**tpd52 – Tumor protein D52 in Xenopus tropicalis [A0A803K9H9]**

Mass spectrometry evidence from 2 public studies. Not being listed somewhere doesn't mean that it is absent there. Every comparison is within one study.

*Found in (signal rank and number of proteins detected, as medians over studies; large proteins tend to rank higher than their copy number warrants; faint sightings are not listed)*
  toe tip	rank 430 of 2300 (1 study)
  back skin	rank 450 of 2100 (1 study)
  toe tip with claw	rank 650 of 2100 (1 study)
  embryo	rank 1100 of 1900 (1 study)

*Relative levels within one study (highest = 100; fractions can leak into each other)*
  back skin 100, toe tip 85, toe tip with claw 49

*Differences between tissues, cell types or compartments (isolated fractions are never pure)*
  Xenopus tropicalis | clawed inner toe tips vs back skin | 1.9× lower (n=3)